ZMO1307, Fumarate hydratase class I, Zymomonas mobilis

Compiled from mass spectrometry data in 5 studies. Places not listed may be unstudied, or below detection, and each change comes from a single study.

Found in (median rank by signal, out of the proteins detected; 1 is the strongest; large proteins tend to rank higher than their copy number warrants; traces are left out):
- cultured cells  no. 730 of 1500 (5 studies, 580 to 1000)

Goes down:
- cell pellets of Zymomonas mobilis ZM4 expressing Caulobacter crescentus glycosyl hydrolase GH3; cellobiose-adapted growth vs glucose growth: 1.6-fold (n=3)
- extracellular fraction (culture supernatant) of Zymomonas mobilis ZM4 expressing Caulobacter crescentus glycosyl hydrolase GH3; cellobiose-adapted growth vs glucose growth: 1.5-fold (n=3)
- Zymomonas mobilis ZM4 cells grown in rich medium with glucose; aerobic vs anaerobic growth, rich medium, stationary phase: 1.8-fold (n=3)
- Zymomonas mobilis ZM4 cells grown in minimal medium with glucose vs Zymomonas mobilis ZM4 cells grown in rich medium with glucose; minimal vs rich medium, anaerobic, growth phase: 1.6-fold (n=3)
- Zymomonas mobilis ZM4 cells grown in minimal medium with glucose vs Zymomonas mobilis ZM4 cells grown in rich medium with glucose; minimal vs rich medium, anaerobic, stationary phase: 1.8-fold (n=3)